lin-52, Lin-52, isoform A in Drosophila melanogaster

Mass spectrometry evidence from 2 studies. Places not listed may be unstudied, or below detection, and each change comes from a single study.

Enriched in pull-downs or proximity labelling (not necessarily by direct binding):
anti-dCoREST pull-downs from nuclear extracts of Drosophila melanogaster S2 cells; anti-dCoREST pull-down vs IgG control: quantified only in anti-dCoREST (n=4)
nuclear extracts of Drosophila S2 cells; hangover-FLAG anti-FLAG IP vs untagged control anti-FLAG IP: 8-fold (n=3)
nuclear extracts of Drosophila S2 cells; hangover-GFP anti-GFP IP vs untagged control anti-GFP IP: quantified only in hangover-GFP IP (n=3)